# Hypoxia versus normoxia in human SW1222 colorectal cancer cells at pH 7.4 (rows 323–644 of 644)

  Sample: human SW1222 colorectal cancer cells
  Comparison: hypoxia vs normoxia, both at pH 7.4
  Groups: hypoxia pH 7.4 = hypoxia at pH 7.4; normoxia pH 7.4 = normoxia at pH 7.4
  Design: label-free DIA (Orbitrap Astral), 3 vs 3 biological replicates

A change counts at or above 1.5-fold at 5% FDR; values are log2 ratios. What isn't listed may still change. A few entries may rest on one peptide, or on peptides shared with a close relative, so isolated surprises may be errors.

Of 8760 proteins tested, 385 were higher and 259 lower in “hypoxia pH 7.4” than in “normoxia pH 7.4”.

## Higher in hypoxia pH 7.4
  Coatomer subunit zeta-1 (COPZ1)  +1.1
  ATP-binding cassette sub-family C member 3 (ABCC3)  +1.1
  Cytochrome P450 4F11 (CYP4F11)  +1.1
  Transmembrane protein 256 (TMEM256)  +1.1
  Phytanoyl-CoA dioxygenase, peroxisomal (PHYH)  +1.1
  Grancalcin (GCA)  +1.1
  Solute carrier family 67 member A1 (SLC67A1)  +1.1
  Thioredoxin-interacting protein (TXNIP)  +1.1
  Protein FAM210A (FAM210A)  +1.1
  Sulfate transporter (SLC26A2)  +1.0
  Major facilitator superfamily domain-containing protein 10 (MFSD10)  +1.0
  Apoptotic protease-activating factor 1 (APAF1)  +1.0
  EGF-containing fibulin-like extracellular matrix protein 1 (EFEMP1)  +1.0
  Target of Nesh-SH3 (ABI3BP)  +1.0
  UDP-galactose translocator (SLC35A2)  +1.0
  Annexin A9 (ANXA9)  +1.0
  Succinate dehydrogenase cytochrome b560 subunit, mitochondrial (SDHC)  +1.0
  Inhibitor of nuclear factor kappa-B kinase-interacting protein (IKBIP)  +1.0
  Peroxisomal acyl-coenzyme A oxidase 1 (ACOX1)  +1.0
  Low-density lipoprotein receptor-related protein 4 (LRP4)  +1.0
  Fructose-bisphosphate aldolase C (ALDOC)  +1.0
  Golgi membrane protein 1 (GOLM1)  +1.0
  Intercellular adhesion molecule 2 (ICAM2)  +1.0
  Procollagen-lysine,2-oxoglutarate 5-dioxygenase 1 (PLOD1)  +1.0
  ATP-dependent 6-phosphofructokinase, platelet type (PFKP)  +1.0
  Band 4.1-like protein 1 (EPB41L1)  +1.0
  Caveolae-associated protein 1 (CAVIN1)  +1.0
  Intraflagellar transport protein 70A (IFT70A)  +1.0
  Collagen alpha-1(I) chain (COL1A1)  +1.0
  Unconventional myosin-Id (MYO1D)  +1.0
  Calmodulin-1 (CALM1/CALM2/CALM3)  +1.0
  Heme-binding protein 2 (HEBP2)  +1.0
  Tumor necrosis factor receptor superfamily member 10D (TNFRSF10D)  +1.0
  Complement C4-A (C4A)  +1.0
  Short-chain dehydrogenase/reductase 3 (DHRS3)  +1.0
  Probable tRNA(His) guanylyltransferase (THG1L)  +1.0
  Hephaestin (HEPH)  +1.0
  GPI inositol-deacylase (PGAP1)  +1.0
  Alpha-2-macroglobulin-like protein 1 (A2ML1)  +1.0
  Carnitine O-palmitoyltransferase 1, liver isoform (CPT1A)  +1.0
  Myosin-IIIb (MYO3B)  +1.0
  Prostasin (PRSS8)  +1.0
  Tyrosyl-DNA phosphodiesterase 2 (TDP2)  +1.0
  Sphingomyelin phosphodiesterase 3 (SMPD3)  +1.0
  Aspartate--tRNA ligase, cytoplasmic (DARS1)  +1.0
  Cytochrome P450 3A5 (CYP3A5)  +1.0
  Protein S100-A14 (S100A14)  +1.0
  Extracellular matrix protein 1 (ECM1)  +1.0
  Lysophospholipid acyltransferase 5 (LPCAT3)  +1.0
  5'(3')-deoxyribonucleotidase, cytosolic type (NT5C)  +1.0
  Protein yippee-like 5 (YPEL5)  +1.0
  Nurim (NRM)  +1.0
  GRAM domain-containing protein 4 (GRAMD4)  +1.0
  Fibronectin (FN1)  +1.0
  Lysophospholipase D GDPD3 (GDPD3)  +1.0
  Mastermind-like protein 2 (MAML2)  +0.9
  NADH-ubiquinone oxidoreductase chain 5 (MT-ND5)  +0.9
  NADH-ubiquinone oxidoreductase chain 2 (MT-ND2)  +0.9
  Cocaine esterase (CES2)  +0.9
  Acyl-CoA dehydrogenase family member 10 (ACAD10)  +0.9
  Hippocalcin-like protein 1 (HPCAL1)  +0.9
  IgG receptor FcRn large subunit p51 (FCGRT)  +0.9
  Neprilysin (MME)  +0.9
  UDP-glucuronosyltransferase 1A6 (UGT1A6)  +0.9
  Cytochrome c oxidase subunit 3 (MT-CO3)  +0.9
  Polypeptide N-acetylgalactosaminyltransferase 3 (GALNT3)  +0.9
  Protein FAM162A (FAM162A)  +0.9
  ETS-related transcription factor Elf-3 (ELF3)  +0.9
  Phosphoribosyltransferase domain-containing protein 1 (PRTFDC1)  +0.9
  N-acetyltaurine hydrolase (PTER)  +0.9
  RalBP1-associated Eps domain-containing protein 2 (REPS2)  +0.9
  Peroxiredoxin-like 2A (PRXL2A)  +0.9
  Ras-related protein Rab-4B (RAB4B)  +0.9
  Golgi apparatus protein 1 (GLG1)  +0.9
  RNA-binding protein 8A (RBM8A)  +0.9
  Myelin protein zero-like protein 2 (MPZL2)  +0.9
  Aldehyde dehydrogenase, dimeric NADP-preferring (ALDH3A1)  +0.9
  Grainyhead-like protein 3 homolog (GRHL3)  +0.9
  Intraflagellar transport protein 88 homolog (IFT88)  +0.9
  Dual specificity mitogen-activated protein kinase kinase 1 (MAP2K1)  +0.9
  Protein S100-P (S100P)  +0.9
  Protein Niban 2 (NIBAN2)  +0.9
  Homogentisate 1,2-dioxygenase (HGD)  +0.9
  ATP-dependent (S)-NAD(P)H-hydrate dehydratase (NAXD)  +0.9
  Myristoylated alanine-rich C-kinase substrate (MARCKS)  +0.9
  Astrocytic phosphoprotein PEA-15 (PEA15)  +0.9
  Programmed cell death protein 4 (PDCD4)  +0.9
  Serine/threonine-protein kinase OSR1 (OXSR1)  +0.9
  PRA1 family protein 3 (ARL6IP5)  +0.9
  Dehydrogenase/reductase SDR family member 7B (DHRS7B)  +0.9
  Acyl-coenzyme A thioesterase 13 (ACOT13)  +0.9
  Rhophilin-2 (RHPN2)  +0.9
  Anoctamin-6 (ANO6)  +0.9
  Protein-glutamine gamma-glutamyltransferase 2 (TGM2)  +0.9
  ERO1-like protein alpha (ERO1A)  +0.9
  Calcium-regulated heat-stable protein 1 (CARHSP1)  +0.9
  Histamine N-methyltransferase (HNMT)  +0.9
  Zinc transporter 6 (SLC30A6)  +0.9
  Starch-binding domain-containing protein 1 (STBD1)  +0.9
  Beta-alanine-activating enzyme (AASDH)  +0.8
  5'-nucleotidase domain-containing protein 2 (NT5DC2)  +0.8
  Lanosterol 14-alpha demethylase (CYP51A1)  +0.8
  Puratrophin-1 (PLEKHG4)  +0.8
  Serine--tRNA ligase, cytoplasmic (SARS1)  +0.8
  Brefeldin A-inhibited guanine nucleotide-exchange protein 3 (ARFGEF3)  +0.8
  Transmembrane 9 superfamily member 3 (TM9SF3)  +0.8
  Bcl-2-like protein 13 (BCL2L13)  +0.8
  Solute carrier family 12 member 2 (SLC12A2)  +0.8
  Acyl-coenzyme A synthetase ACSM3, mitochondrial (ACSM3)  +0.8
  Caldesmon (CALD1)  +0.8
  Cytochrome P450 2J2 (CYP2J2)  +0.8
  2'-5'-oligoadenylate synthase 1 (OAS1)  +0.8
  von Willebrand factor A domain-containing protein 2 (VWA2)  +0.8
  Ribosome assembly protein METTL17, mitochondrial (METTL17)  +0.8
  Lysosomal alpha-glucosidase (GAA)  +0.8
  Mesothelin (MSLN)  +0.8
  Myosin regulatory light polypeptide 9 (MYL9)  +0.8
  Glycogen phosphorylase, liver form (PYGL)  +0.8
  Interferon regulatory factor 6 (IRF6)  +0.8
  Glutathione peroxidase 1 (GPX1)  +0.8
  Bifunctional UDP-N-acetylglucosamine 2-epimerase/N-acetylmannosamine kinase (GNE)  +0.8
  Scavenger receptor class B member 1 (SCARB1)  +0.8
  Matrix metalloproteinase-14 (MMP14)  +0.8
  Collagen alpha-1(III) chain (COL3A1)  +0.8
  Putative monooxygenase p33MONOX (KIAA1191)  +0.8
  SUN domain-containing protein 2 (SUN2)  +0.8
  Golgi phosphoprotein 3-like (GOLPH3L)  +0.8
  TBC1 domain family member 2A (TBC1D2)  +0.8
  Centrin-3 (CETN3)  +0.8
  Fibulin-1 (FBLN1)  +0.8
  Copper-transporting ATPase 1 (ATP7A)  +0.8
  Ferritin heavy chain (FTH1)  +0.8
  Fatty acid 2-hydroxylase (FA2H)  +0.8
  Glutathione peroxidase 2 (GPX2)  +0.8
  Rap1 GTPase-activating protein 1 (RAP1GAP)  +0.8
  Phosphopantothenate--cysteine ligase (PPCS)  +0.8
  Protein DPCD (DPCD)  +0.8
  Peroxisomal membrane protein 2 (PXMP2)  +0.8
  E3 SUMO-protein ligase ZBED1 (ZBED1)  +0.8
  Beta-1,4-galactosyltransferase 1 (B4GALT1)  +0.8
  Glucose-6-phosphate exchanger SLC37A4 (SLC37A4)  +0.8
  Ras-related protein Rab-20 (RAB20)  +0.8
  Cytochrome P450 4F12 (CYP4F12)  +0.8
  Coatomer subunit epsilon (COPE)  +0.7
  G protein-regulated inducer of neurite outgrowth 2 (GPRIN2)  +0.7
  Phosphatidate phosphatase LPIN3 (LPIN3)  +0.7
  Palmitoyltransferase ZDHHC13 (ZDHHC13)  +0.7
  Peroxisome proliferator-activated receptor gamma (PPARG)  +0.7
  Dynamin-2 (DNM2)  +0.7
  GDH/6PGL endoplasmic bifunctional protein (H6PD)  +0.7
  Transmembrane protein 186 (TMEM186)  +0.7
  UPF0561 protein C2orf68 (C2orf68)  +0.7
  Long-chain fatty acid transport protein 2 (SLC27A2)  +0.7
  Hexokinase-1 (HK1)  +0.7
  Phosphoserine phosphatase (PSPH)  +0.7
  Dol-P-Man:Man(7)GlcNAc(2)-PP-Dol alpha-1,6-mannosyltransferase (ALG12)  +0.7
  GTP:AMP phosphotransferase AK3, mitochondrial (AK3)  +0.7
  Calcium-independent phospholipase A2-gamma (PNPLA8)  +0.7
  Protein C-mannosyl-transferase DPY19L1 (DPY19L1)  +0.7
  Peroxisomal membrane protein 4 (PXMP4)  +0.7
  Glutathione S-transferase kappa 1 (GSTK1)  +0.7
  Tyrosine-protein kinase Fer (FER)  +0.7
  Villin-like protein (VILL)  +0.7
  Cytoplasmic dynein 1 intermediate chain 2 (DYNC1I2)  +0.7
  Calpain-5 (CAPN5)  +0.7
  Syndecan-1 (SDC1)  +0.7
  Leukocyte surface antigen CD47 (CD47)  +0.7
  Cystathionine gamma-lyase (CTH)  +0.7
  Zinc finger protein 292 (ZNF292)  +0.7
  Tropomyosin alpha-4 chain (TPM4)  +0.7
  Tumor protein p53-inducible protein 11 (TP53I11)  +0.7
  Reticulophagy regulator 3 (RETREG3)  +0.7
  Trimethyllysine dioxygenase, mitochondrial (TMLHE)  +0.7
  Malonate--CoA ligase ACSF3, mitochondrial (ACSF3)  +0.7
  Serine/threonine-protein phosphatase 2A 55 kDa regulatory subunit B alpha isoform (PPP2R2A)  +0.7
  Basement membrane-specific heparan sulfate proteoglycan core protein (HSPG2)  +0.7
  Protein farnesyltransferase/geranylgeranyltransferase type-1 subunit alpha (FNTA)  +0.7
  Integrin alpha-3 (ITGA3)  +0.7
  Transmembrane emp24 domain-containing protein 9 (TMED9)  +0.7
  Annexin A4 (ANXA4)  +0.7
  Nuclear cap-binding protein subunit 2 (NCBP2)  +0.7
  Phosphoenolpyruvate carboxykinase [GTP], mitochondrial (PCK2)  +0.7
  B box and SPRY domain-containing protein (BSPRY)  +0.7
  Glucose-6-phosphate isomerase (GPI)  +0.7
  N-acylneuraminate cytidylyltransferase (CMAS)  +0.6
  Apolipoprotein E (APOE)  +0.6
  Calmin (CLMN)  +0.6
  Tuftelin (TUFT1)  +0.6
  B-cell lymphoma/leukemia 10 (BCL10)  +0.6
  Diamine oxidase [copper-containing] (AOC1)  +0.6
  GrpE protein homolog 2, mitochondrial (GRPEL2)  +0.6
  Delta(14)-sterol reductase TM7SF2 (TM7SF2)  +0.6
  Legumain (LGMN)  +0.6
  Ras-related protein Rab-3D (RAB3D)  +0.6
  Tubulin beta-6 chain (TUBB6)  +0.6
  Putative small nuclear ribonucleoprotein G-like protein 15 (SNRPGP15/SNRPG)  +0.6
  Endoplasmic reticulum metallopeptidase 1 (ERMP1)  +0.6
  Phosphofurin acidic cluster sorting protein 1 (PACS1)  +0.6
  Sulfotransferase 1A1 (SULT1A1)  +0.6
  Asparagine synthetase [glutamine-hydrolyzing] (ASNS)  +0.6
  CD166 antigen (ALCAM)  +0.6
  Hydroxymethylglutaryl-CoA lyase, mitochondrial (HMGCL)  +0.6
  Unconventional myosin-VIIb (MYO7B)  +0.6
  NADH-ubiquinone oxidoreductase 75 kDa subunit, mitochondrial (NDUFS1)  +0.6
  Desmocollin-2 (DSC2)  +0.6
  Phosphatidylethanolamine-binding protein 1 (PEBP1)  +0.6
  Ferric-chelate reductase 1 (FRRS1)  +0.6
  Splicing factor 3B subunit 4 (SF3B4)  +0.6
  Gamma-glutamylcyclotransferase (GGCT)  +0.6
  Pyridoxal kinase (PDXK)  +0.6

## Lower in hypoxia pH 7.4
  Trinucleotide repeat-containing gene 6A protein (TNRC6A)  -0.9
  Mastermind-like protein 1 (MAML1)  -0.9
  Protein CREG1 (CREG1)  -0.9
  Coiled-coil domain-containing protein 86 (CCDC86)  -0.9
  Mediator of RNA polymerase II transcription subunit 19 (MED19)  -0.9
  Mid1-interacting protein 1 (MID1IP1)  -0.9
  Protein fem-1 homolog A (FEM1A)  -0.9
  Centrosomal AT-AC splicing factor (CENATAC)  -0.9
  PRELI domain containing protein 3B (PRELID3B)  -0.9
  Stromal cell-derived factor 2 (SDF2)  -0.9
  Active regulator of SIRT1 (RPS19BP1)  -0.9
  Docking protein 1 (DOK1)  -0.8
  ATPase family gene 2 protein homolog B (AFG2B)  -0.8
  Protein NCBP2AS2 (NCBP2AS2)  -0.8
  Cell death regulator Aven (AVEN)  -0.8
  Neugrin (NGRN)  -0.8
  Importin subunit alpha-1 (KPNA2)  -0.8
  Survival motor neuron protein (SMN1)  -0.8
  Cyclin-dependent kinase 6 (CDK6)  -0.8
  Small ribosomal subunit protein uS19 (RPS15)  -0.8
  Fas apoptotic inhibitory molecule 1 (FAIM)  -0.8
  Large ribosomal subunit protein eL36 (RPL36)  -0.8
  AT-rich interactive domain-containing protein 5B (ARID5B)  -0.8
  Thymidylate synthase (TYMS)  -0.8
  Protein cholesin (CHLSN)  -0.8
  18S rRNA aminocarboxypropyltransferase (TSR3)  -0.8
  Protein CMSS1 (CMSS1)  -0.8
  RNA-binding protein NOB1 (NOB1)  -0.8
  Cyanocobalamin reductase / alkylcobalamin dealkylase (MMACHC)  -0.8
  GPN-loop GTPase 3 (GPN3)  -0.8
  Alpha-tocopherol transfer protein (TTPA)  -0.8
  Transmembrane protein 131-like (TMEM131L)  -0.8
  Integrin beta-1-binding protein 1 (ITGB1BP1)  -0.8
  Glypican-4 (GPC4)  -0.8
  Cytoplasmic tRNA 2-thiolation protein 2 (CTU2)  -0.8
  Histone-lysine N-methyltransferase SETD1B (SETD1B)  -0.8
  Large ribosomal subunit protein bL27m (MRPL27)  -0.8
  Dihydrolipoyl dehydrogenase, mitochondrial (DLD)  -0.8
  Alpha-catulin (CTNNAL1)  -0.8
  Ubiquitin-conjugating enzyme E2 S (UBE2S)  -0.8
  Large ribosomal subunit protein bL33m (MRPL33)  -0.8
  Cip1-interacting zinc finger protein (CIZ1)  -0.8
  Protein timeless homolog (TIMELESS)  -0.8
  Ankyrin repeat domain-containing protein 40 (ANKRD40)  -0.8
  ATP-dependent Clp protease proteolytic subunit, mitochondrial (CLPP)  -0.8
  Threonylcarbamoyl-AMP synthase (YRDC)  -0.8
  Protein KTI12 homolog (KTI12)  -0.8
  Membrane-associated tyrosine- and threonine-specific cdc2-inhibitory kinase (PKMYT1)  -0.7
  Small ribosomal subunit protein uS17 (RPS11)  -0.7
  SRA stem-loop-interacting RNA-binding protein, mitochondrial (SLIRP)  -0.7
  Small ribosomal subunit protein bS21m (MRPS21)  -0.7
  Aryl hydrocarbon receptor (AHR)  -0.7
  LysM and putative peptidoglycan-binding domain-containing protein 2 (LYSMD2)  -0.7
  KAT8 regulatory NSL complex subunit 2 (KANSL2)  -0.7
  Hepatocyte nuclear factor 3-alpha (FOXA1)  -0.7
  Nucleolar protein 16 (NOP16)  -0.7
  Small ribosomal subunit protein eS24 (RPS24)  -0.7
  Transcription factor AP-4 (TFAP4)  -0.7
  Serine/threonine-protein kinase RIO1 (RIOK1)  -0.7
  Transcription elongation factor 1 homolog (ELOF1)  -0.7
  Homologous-pairing protein 2 homolog (PSMC3IP)  -0.7
  Guanine nucleotide-binding protein-like 3-like protein (GNL3L)  -0.7
  Small ribosomal subunit protein uS7 (RPS5)  -0.7
  ATP-binding cassette sub-family F member 2 (ABCF2)  -0.7
  Alpha-methylacyl-CoA racemase (AMACR)  -0.7
  Glutaredoxin-2, mitochondrial (GLRX2)  -0.7
  Adhesion G-protein coupled receptor G1 (ADGRG1)  -0.7
  CREB/ATF bZIP transcription factor (CREBZF)  -0.7
  Atlastin-2 (ATL2)  -0.7
  NADH dehydrogenase [ubiquinone] 1 beta subcomplex subunit 7 (NDUFB7)  -0.7
  Zinc finger protein 593 (ZNF593)  -0.7
  Transmembrane and ubiquitin-like domain-containing protein 2 (TMUB2)  -0.7
  Cytosolic Fe-S cluster assembly factor NUBP2 (NUBP2)  -0.7
  Thymocyte nuclear protein 1 (THYN1)  -0.7
  Ankyrin repeat domain-containing protein 50 (ANKRD50)  -0.7
  Mitotic checkpoint serine/threonine-protein kinase BUB1 (BUB1)  -0.7
  Large ribosomal subunit protein uL13 (RPL13A)  -0.7
  Serine/threonine-protein phosphatase 6 regulatory ankyrin repeat subunit C (ANKRD52)  -0.7
  DNA polymerase subunit gamma-1 (POLG)  -0.7
  Cyclic AMP-dependent transcription factor ATF-6 alpha (ATF6)  -0.7
  E3 ubiquitin-protein ligase RNF114 (RNF114)  -0.7
  Proteasome activator complex subunit 3 (PSME3)  -0.7
  Ubiquitin carboxyl-terminal hydrolase 1 (USP1)  -0.7
  Poly(rC)-binding protein 4 (PCBP4)  -0.7
  DNA repair protein RAD51 homolog 3 (RAD51C)  -0.7
  ATP-dependent RNA helicase DHX33 (DHX33)  -0.6
  Coiled-coil domain-containing protein 85C (CCDC85C)  -0.6
  Pyrroline-5-carboxylate reductase 3 (PYCR3)  -0.6
  Cell growth-regulating nucleolar protein (LYAR)  -0.6
  Protein SGT1 homolog (SUGT1)  -0.6
  DnaJ homolog subfamily A member 1 (DNAJA1)  -0.6
  Condensin complex subunit 2 (NCAPH)  -0.6
  CUGBP Elav-like family member 2 (CELF2)  -0.6
  Testis-specific Y-encoded-like protein 1 (TSPYL1)  -0.6
  Large ribosomal subunit protein eL30 (RPL30)  -0.6
  SOSS complex subunit B1 (NABP2)  -0.6
  Mitochondrial inner membrane protein OXA1L (OXA1L)  -0.6
  Gamma-soluble NSF attachment protein (NAPG)  -0.6
  Thioredoxin-related transmembrane protein 2 (TMX2)  -0.6
  Angio-associated migratory cell protein (AAMP)  -0.6
  Nuclear factor of activated T-cells 5 (NFAT5)  -0.6
  E3 ubiquitin-protein ligase RAD18 (RAD18)  -0.6
  Kinesin-like protein KIF20B (KIF20B)  -0.6
  Serine/threonine-protein kinase Chk1 (CHEK1)  -0.6
  Translocation protein SEC62 (SEC62)  -0.6
  DnaJ homolog subfamily A member 3, mitochondrial (DNAJA3)  -0.6
  RecQ-like DNA helicase BLM (BLM)  -0.6
  BTB/POZ domain-containing protein KCTD5 (KCTD5)  -0.6
  Pyruvate carboxylase, mitochondrial (PC)  -0.6
  Proteasomal ubiquitin receptor ADRM1 (ADRM1)  -0.6
  DNA (cytosine-5)-methyltransferase 1 (DNMT1)  -0.6
  Fidgetin-like protein 1 (FIGNL1)  -0.6